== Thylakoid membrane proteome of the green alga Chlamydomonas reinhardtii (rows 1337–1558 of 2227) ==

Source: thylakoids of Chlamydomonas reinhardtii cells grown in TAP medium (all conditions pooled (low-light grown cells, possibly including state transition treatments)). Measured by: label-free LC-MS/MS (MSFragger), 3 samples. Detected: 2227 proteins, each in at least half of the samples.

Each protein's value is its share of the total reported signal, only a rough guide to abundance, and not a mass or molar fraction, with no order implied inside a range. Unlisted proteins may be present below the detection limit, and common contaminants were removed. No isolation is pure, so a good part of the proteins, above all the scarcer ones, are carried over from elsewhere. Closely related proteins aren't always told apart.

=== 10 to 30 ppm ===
• 182392p (182392p) [A8HYK9]
• Uncharacterized protein (CHLRE_01g000850v5) [A8JD41]
• C2 domain-containing protein (CHLRE_01g002451v5) [A0A2K3E4Y3]
• DJ-1_PfpI domain-containing protein (CHLRE_01g004900v5) [A0A2K3E4Y8]
• Peptidylprolyl isomerase (CHLRE_01g012150v5) [A0A2K3E5I4]
• LEA_2 domain-containing protein (CHLRE_01g019600v5) [A8HPS9]
• Riboflavin kinase (CHLRE_01g025250v5) [A0A2K3E6B3]
• Ketoreductase domain-containing protein (CHLRE_01g028600v5) [A8HQC2]
• PKS_ER domain-containing protein (CHLRE_01g035350v5) [A0A2K3E708]
• Proline dehydrogenase (CHLRE_01g036850v5) [A0A2K3E796]
• diaminopimelate decarboxylase (CHLRE_01g050100v5) [A8HNC0]
• Histone H2B (CHLRE_01g062172v5) [A8JCT1]
• Photosystem II 10 kDa polypeptide, chloroplastic (CHLRE_02g074100v5) [A0A2K3E004]
• Calponin-homology (CH) domain-containing protein (CHLRE_02g077401v5) [A0A2K3E099]
• Thioredoxin domain-containing protein (CHLRE_02g093750v5) [A0A2K3E1G0]
• Protein kinase domain-containing protein (CHLRE_02g095150v5) [A0A2K3E1Y4]
• Transcriptional regulatory protein (CHLRE_02g097550v5) [A0A2K3E242]
• RNA-binding protein 28 (CHLRE_02g104650v5) [A0A2K3E2H4]
• Flagellar associated protein 174 (CHLRE_02g105950v5) [A8I439]
• Uncharacterized protein (CHLRE_02g106850v5) [A8I3Y8]
• Sulfate adenylyltransferase (CHLRE_02g107450v5) [A8I3V3]
• Uncharacterized protein (CHLRE_02g108450v5) [A8I3Q0]
• Uncharacterized protein (CHLRE_02g111800v5) [A0A2K3E312]
• Uncharacterized protein (CHLRE_02g141100v5) [A8J0N1]
• Uncharacterized protein (CHLRE_02g143550v5) [A8J0S5]
• Phosphoglucomutase (alpha-D-glucose-1,6-bisphosphate-dependent) (CHLRE_03g144707v5) [A0A2K3DV69]
• Tyrosine--tRNA ligase (CHLRE_03g145727v5) [A0A2K3DVA7]
• EF-hand domain-containing protein (CHLRE_03g150300v5) [A8J2Q0]
• Uncharacterized protein (CHLRE_03g154950v5) [A8J7L6]
• Tryptophan synthase (CHLRE_03g161400v5) [A8IFZ9]
• Glutaminase (CHLRE_03g167051v5) [A0A2K3DWS8]
• Phosphoglycolate phosphatase (CHLRE_03g168700v5) [A0A2K3DWX2]
• WD_REPEATS_REGION domain-containing protein (CHLRE_03g170350v5) [A0A2K3DX15]
• Glycoside hydrolase family 1 protein (CHLRE_03g171050v5) [A0A2K3DX29]
• Uncharacterized protein (CHLRE_03g174750v5) [A8IE53]
• Peptidase C14 caspase domain-containing protein (CHLRE_03g184700v5) [A8IRH4]
• Inositol hexakisphosphate and diphosphoinositol-pentakisphosphate kinase (CHLRE_03g185500v5) [A0A2K3DY21]
• Lipoyl-binding domain-containing protein (CHLRE_03g185600v5) [A0A2K3DY19]
• MEKHLA domain-containing protein (CHLRE_03g186000v5) [A0A2K3DY23]
• SAM domain-containing protein (CHLRE_03g190400v5) [A0A2K3DYB1]
• Gal_mutarotas_2 domain-containing protein (CHLRE_03g190500v5) [A0A2K3DYA8]
• RNA cytidine acetyltransferase (CHLRE_03g192850v5) [A0A2K3DYI2]
• Ferredoxin-thioredoxin reductase catalytic chain, chloroplastic (CHLRE_03g193950v5) [A8IWK2]
• NAD(P)-bd_dom domain-containing protein (CHLRE_03g199150v5) [A0A2K3DZJ9]
• Dihydroorotate dehydrogenase (quinone), mitochondrial (CHLRE_03g199423v5) [A0A2K3DZJ5]
• AAA domain-containing protein (CHLRE_03g201100v5) [A0A2K3DZD9]
• PPM-type phosphatase domain-containing protein (CHLRE_03g201400v5) [A0A2K3DZC7]
• Mitochondrial carrier protein (CHLRE_03g202400v5) [A0A2K3DZB9]
• Adenosine kinase (CHLRE_03g204601v5) [A0A2K3DZ72]
• Major facilitator superfamily (MFS) profile domain-containing protein (CHLRE_03g206800v5) [A8IX73]
• NTP_transferase domain-containing protein (CHLRE_03g207825v5) [A0A2K3DZS7]
• ERAP1_C domain-containing protein (CHLRE_04g213250v5) [A0A2K3DTW7]
• Thiopurine S-methyltransferase (CHLRE_04g215600v5) [A0A2K3DTR3]
• Beta-ketoacyl-[acyl-carrier-protein] synthase III (CHLRE_04g216950v5) [A0A2K3DTB8]
• Uncharacterized protein (CHLRE_04g217910v5) [A8JEQ7]
• DUF3395 domain-containing protein (CHLRE_04g217933v5) [A0A2K3DTG8]
• Diaminopimelate epimerase (CHLRE_05g237400v5) [A0A2K3DT07]
• Uncharacterized protein (CHLRE_05g240800v5) [A8J843]
• Cation_ATPase_N domain-containing protein (CHLRE_05g242350v5) [A0A2K3DSH1]
• t-SNARE coiled-coil homology domain-containing protein (CHLRE_05g242858v5) [A0A2K3DSE3]
• Uncharacterized protein (CHLRE_05g244950v5) [A8I5F7]
• Uncharacterized protein (CHLRE_05g247950v5) [A8I5S5]
• TPR_REGION domain-containing protein (CHLRE_06g249750v5) [A0A2K3DLW7]
• Developmentally-regulated GTP-binding protein 1 (CHLRE_06g252450v5) [A0A2K3DM13]
• GST N-terminal domain-containing protein (CHLRE_06g261500v5) [A0A2K3DMQ1]
• Uncharacterized protein (CHLRE_06g262250v5) [A8HXA2]
• Signal peptide peptidase SppA (CHLRE_06g267700v5) [A0A2K3DN59]
• TPR_REGION domain-containing protein (CHLRE_06g268800v5) [A0A2K3DN83]
• Ubiquitin thioesterase OTU1 (CHLRE_06g274700v5) [A0A2K3DNK4]
• Uncharacterized protein (CHLRE_06g275650v5) [A8HVA6]
• Uncharacterized protein (CHLRE_06g276001v5) [A8HV84]
• Uncharacterized protein (CHLRE_06g278097v5) [A8J980]
• Uncharacterized protein (CHLRE_06g278183v5) [A8J916]
• Golgi SNAP receptor complex member 1 (CHLRE_06g280900v5) [A0A2K3DPR2]
• Syntaxin 6 (CHLRE_06g290100v5) [Q8S4W5]
• MIF4G_like_2 domain-containing protein (CHLRE_06g290350v5) [A0A2K3DQ98]
• Lumazine-binding domain-containing protein (CHLRE_06g296600v5) [A8IPC9]
• Anthranilate synthase (CHLRE_06g306601v5) [A0A2K3DRC8]
• SET domain-containing protein (CHLRE_06g308450v5) [A0A2K3DRH6]
• Ribosomal protein L1 (CHLRE_07g314100v5) [A8I645]
• RNA helicase (CHLRE_07g314900v5) [A0A2K3DIM4]
• AP complex subunit sigma (CHLRE_07g324600v5) [A8I7J8]
• Glutaredoxin domain-containing protein (CHLRE_07g325600v5) [A0A2K3DJC9]
• tRNA-binding domain-containing protein (CHLRE_07g326950v5) [A0A2K3DJL0]
• Dolichyl-diphosphooligosaccharide--protein glycotransferase (CHLRE_07g330100v5) [A0A2K3DJV9]
• ATP-dependent Clp protease proteolytic subunit (CHLRE_07g331500v5) [A8IH07]
• Thiamine pyrimidine synthase (CHLRE_07g332450v5) [A8IGU4]
• GRIP domain-containing protein (CHLRE_07g336750v5) [A0A2K3DKA0]
• Uncharacterized protein (CHLRE_07g339050v5) [A8ITH3]
• mRNA-decapping enzyme-like protein (CHLRE_07g339250v5) [A0A2K3DKF3]
• Ferrochelatase (CHLRE_07g339750v5) [A0A2K3DKI3]
• Tr-type G domain-containing protein (CHLRE_07g341850v5) [A0A2K3DKN2]
• Phosphodiesterase (CHLRE_07g342350v5) [A0A2K3DKM3]
• Peptidase_S26 domain-containing protein (CHLRE_07g344350v5) [A0A2K3DKT7]
• Valine--tRNA ligase (CHLRE_07g350500v5) [A0A2K3DL88]
• TLC domain-containing protein (CHLRE_08g358531v5) [A0A2K3DG53]
• RSN1_TM domain-containing protein (CHLRE_08g360600v5) [A0A2K3DGI6]
• Ubiquitin receptor RAD23 (CHLRE_08g366400v5) [A0A2K3DGW0]
• DNA damage-binding protein 1 (CHLRE_08g372800v5) [A0A2K3DHC5]
• TPR_REGION domain-containing protein (CHLRE_08g378750v5) [A0A2K3DHV6]
• Calcium-transporting ATPase (CHLRE_09g388850v5) [A0A2K3DDM4]
• Transmembrane protein (CHLRE_09g390282v5) [A0A2K3DE33]
• Uncharacterized protein (CHLRE_09g390604v5) [A0A2K3DDJ6]
• Nucleoporin_N domain-containing protein (CHLRE_09g394350v5) [A0A2K3DDA3]
• Rieske-like [2Fe-2S] domain-containing protein (CHLRE_09g395650v5) [A8IZY2]
• Glutathione-disulfide reductase (CHLRE_09g396252v5) [A0A2K3DEK4]
• Maternal protein pumilio (CHLRE_09g400050v5) [A0A2K3DCX4]
• Polyketide_cyc domain-containing protein (CHLRE_09g400627v5) [A0A2K3DEZ2]
• Plastid lipid-associated protein/fibrillin conserved domain-containing protein (CHLRE_09g401350v5) [A8J1I3]
• Vacuolar protein sorting-associated protein 51 homolog (CHLRE_09g404650v5) [A0A2K3DCK6]
• CobW C-terminal domain-containing protein (CHLRE_09g406983v5) [A0A2K3DFC4]
• Alba domain-containing protein (CHLRE_09g409500v5) [A0A2K3DFH7]
• DUF3707 domain-containing protein (CHLRE_09g409901v5) [A0A2K3DFJ2]
• Aldo_ket_red domain-containing protein (CHLRE_10g432900v5) [A0A2K3D9Z5]
• Mitochondrial import inner membrane translocase subunit TIM23 (CHLRE_10g434250v5) [A0A2K3DA29]
• RuvB-like helicase (CHLRE_10g442700v5) [A8II71]
• Mitochondrial glycoprotein (CHLRE_10g447100v5) [A0A2K3DAY3]
• DAGKc domain-containing protein (CHLRE_10g448650v5) [A0A2K3DB02]
• Uncharacterized protein (CHLRE_10g462950v5) [A8I1D3]
• Pyruvate carboxyltransferase domain-containing protein (CHLRE_11g467531v5) [A0A2K3D764]
• Uncharacterized protein (CHLRE_11g467590v5) [A0A2K3D7D2]
• Sec1-like protein (CHLRE_11g467699v5) [A0A2K3D7R4]
• Uncharacterized protein (CHLRE_11g467759v5) [A0A2K3D7X5]
• Dynein heavy chain 5, axonemal (CHLRE_11g476050v5) [A0A2K3D8D3]
• Enoyl reductase (ER) domain-containing protein (CHLRE_11g476550v5) [A8J6Y3]
• Magnesium chelatase (CHLRE_11g477625v5) [A0A2K3D8F4]
• WPP domain-containing protein (CHLRE_11g479250v5) [A0A2K3D8J9]
• SRP54 domain-containing protein (CHLRE_11g479750v5) [A0A2K3D8M7]
• Pherophorin domain-containing protein (CHLRE_11g481600v5) [A8J788]
• Methionine--tRNA ligase (CHLRE_12g487100v5) [A0A2K3D2C1]
• Cilia- and flagella-associated protein 52 (CHLRE_12g489750v5) [A0A2K3D260]
• Transmembrane 9 superfamily member (CHLRE_12g494350v5) [A0A2K3D1S0]
• SKP1-like protein (CHLRE_12g501200v5) [A8IJ79]
• Mitogen-activated protein kinase (CHLRE_12g508900v5) [A8IKD6]
• Uncharacterized protein (CHLRE_12g510850v5) [A8IKQ9]
• Aldo_ket_red domain-containing protein (CHLRE_12g518900v5) [A0A2K3D3Y6]
• Mur_ligase_M domain-containing protein (CHLRE_12g519900v5) [A0A2K3D404]
• Histone-binding protein RBBP4-like N-terminal domain-containing protein (CHLRE_12g523200v5) [A8J5R1]
• Hydroxyproline O-arabinosyltransferase-like domain-containing protein (CHLRE_12g531450v5) [A8IVX4]
• Flavodoxin-like domain-containing protein (CHLRE_12g531900v5) [A0A2K3D4W9]
• CP-type G domain-containing protein (CHLRE_12g533050v5) [A0A2K3D4Y7]
• DEAD-box ATP-dependent RNA helicase 5 (CHLRE_12g539100v5) [A0A2K3D5D3]
• 1-deoxy-D-xylulose-5-phosphate reductoisomerase (CHLRE_12g546050v5) [A0A2K3D6J2]
• RRM domain-containing protein (CHLRE_12g546700v5) [A0A2K3D6G9]
• BP28CT domain-containing protein (CHLRE_12g548000v5) [A0A2K3D6D3]
• Uncharacterized protein (CHLRE_12g551900v5) [A8IYJ5]
• Ge1_WD40 domain-containing protein (CHLRE_12g553100v5) [A0A2K3D603]
• TPR_REGION domain-containing protein (CHLRE_12g553678v5) [A0A2K3D738]
• DSBA domain-containing protein (CHLRE_12g553700v5) [A0A2K3D5Y7]
• Nucleoside diphosphate kinase (CHLRE_12g558700v5) [A8JGW5]
• Importin N-terminal domain-containing protein (CHLRE_13g562450v5) [A0A2K3CZ13]
• Lactamase_B domain-containing protein (CHLRE_13g562750v5) [A0A2K3CZ18]
• Protein kinase domain-containing protein (CHLRE_13g566450v5) [A0A2K3CZC6]
• Mitochondrial NADH:ubiquinone oxidoreductase 18 kDa subunit (CHLRE_13g568800v5) [Q6UKY3]
• Mitochondrial NADH:ubiquinone oxidoreductase 10 kDa subunit (CHLRE_13g571150v5) [Q6QAY2]
• MIR domain-containing protein (CHLRE_13g571750v5) [A8HSJ6]
• ARS2 domain-containing protein (CHLRE_13g575900v5) [A0A2K3D001]
• Uncharacterized protein (CHLRE_13g576400v5) [A8HT91]
• Tubulin-specific chaperone D (CHLRE_13g578100v5) [A0A2K3D060]
• Methanethiol oxidase (CHLRE_13g585000v5) [A0A2K3D0M7]
• Photolyase/cryptochrome alpha/beta domain-containing protein (CHLRE_13g586350v5) [A0A2K3D0R8]
• Phenylalanine--tRNA ligase (CHLRE_13g603900v5) [A0A2K3D1B0]
• NAD(P)-binding protein (CHLRE_14g610501v5) [A0A2K3CX72]
• Sm domain-containing protein (CHLRE_14g611150v5) [A0A2K3CX88]
• SET domain-containing protein (CHLRE_14g611950v5) [A0A2K3CXA5]
• Protein kinase domain-containing protein (CHLRE_14g619166v5) [A0A2K3CXV1]
• 4-hydroxy-tetrahydrodipicolinate reductase (CHLRE_14g627850v5) [A0A2K3CYH1]
• PCI domain-containing protein (CHLRE_14g632775v5) [A0A2K3CYU3]
• SufBD_N domain-containing protein (CHLRE_15g643600v5) [A0A2K3CWZ1]
• PH domain-containing protein (CHLRE_16g653700v5) [A0A2K3CT15]
• RRM domain-containing protein (CHLRE_16g659150v5) [A0A2K3CTF1]
• SET domain-containing protein (CHLRE_16g661350v5) [A0A2K3CTJ0]
• CaMKII_AD domain-containing protein (CHLRE_16g661850v5) [A0A2K3CTK5]
• P-loop containing nucleoside triphosphate hydrolase protein (CHLRE_16g661900v5) [A0A2K3CTK9]
• SET domain-containing protein (CHLRE_16g664000v5) [A0A2K3CTQ7]
• SURF1-like protein (CHLRE_16g664700v5) [A8JF96]
• GIY-YIG domain-containing protein (CHLRE_16g671950v5) [A0A2K3CVP8]
• Mannose-1-phosphate guanylyltransferase (CHLRE_16g672800v5) [A8J3F9]
• Peptidylprolyl isomerase (CHLRE_16g675500v5) [A8J3L3]
• Uridine kinase (CHLRE_16g681850v5) [A0A2K3CV13]
• HTH myb-type domain-containing protein (CHLRE_16g682750v5) [A0A2K3CUY3]
• Flavodoxin-like domain-containing protein (CHLRE_16g683550v5) [A0A2K3CUX5]
• Pescadillo homolog (CHLRE_16g683793v5) [A0A2K3CU29]
• Aldo_ket_red domain-containing protein (CHLRE_16g684750v5) [A0A2K3CUT8]
• Uncharacterized protein (CHLRE_16g685277v5) [A8JA80]
• Uncharacterized protein (CHLRE_16g685700v5) [A8ISB6]
• PHB domain-containing protein (CHLRE_16g690879v5) [A0A2K3CW89]
• Flavodoxin-like domain-containing protein (CHLRE_16g691800v5) [A0A2K3CSH6]
• Uncharacterized protein (CHLRE_17g696350v5) [A8IQZ0]
• DUF177 domain-containing protein (CHLRE_17g706600v5) [A0A2K3CPA4]
• PCI domain-containing protein (CHLRE_17g708300v5) [A0A2K3CPH2]
• Uncharacterized protein (CHLRE_17g708350v5) [A8IR86]
• Probable acetate kinase (CHLRE_17g709850v5) [A0A2K3CPG8]
• CS domain-containing protein (CHLRE_17g711650v5) [A0A2K3CPM2]
• Nuclear pore protein (CHLRE_17g717800v5) [A0A2K3CQ27]
• SAM domain-containing protein (CHLRE_17g719834v5) [A0A2K3CQ82]
• 3-ketoacyl-CoA synthase (CHLRE_17g722150v5) [A0A2K3CQF4]
• ABC transmembrane type-1 domain-containing protein (CHLRE_17g725200v5) [A0A2K3CQM8]
• 26S proteasome non-ATPase regulatory subunit 1 homolog (CHLRE_17g727950v5) [A0A2K3CQS9]
• Chloride channel protein (CHLRE_17g729450v5) [A0A2K3CQV9]
• Helicase ATP-binding domain-containing protein (CHLRE_17g744147v5) [A0A2K3CS00]
• AAA domain-containing protein (CHLRE_17g747247v5) [A0A2K3CS49]
• Phosphoribosylamine--glycine ligase (CHLRE_18g749497v5) [A0A2K3CNK2]
• Cytoplasmic dynein 2 heavy chain 1 (DHC1B) [Q9SMH5]
• Dynein regulatory complex subunit 7 (DRC7) [A8JAM0]
• Ethanolamine-phosphate cytidylyltransferase (ECT) [Q84JV7]
• Zygote-specific Zys3 like protein (EZY9) [A2PZC0]
• Glutamyl-tRNA reductase (HemA) [Q9FPR7]
• Intraflagellar transport protein 172 (IFT172) [Q5DM57]
• Superoxide dismutase (MSD3) [A8J3M8]
• Autolysin (P31178)
• Parkin-co-regulated gene product (PACRG) [B1B601]
• Polyribonucleotide nucleotidyltransferase (PNP) [Q1G2Y1]
• Phosphoenolpyruvate carboxylase 1 (Ppc1) [P81831]
• SF-assemblin (Q39618)
• Ribulose bisphosphate carboxylase small subunit, chloroplastic 1 (RBCS1) [P00873]
• Large ribosomal subunit protein uL16c (rpl16) [P05726]
• DNA-directed RNA polymerase subunit beta N-terminal section (rpoB1) [Q8HTL6]
• Sulfur stress regulator (Sac3) [Q9ZSM9]
• Chloroplast sulfate-binding protein (Sbp) [Q6QJE0]
• Thioredoxin x (TRXx) [Q84XR9]
• Zeaxanthin epoxidase, chloroplastic (ZEP1) [Q84U73]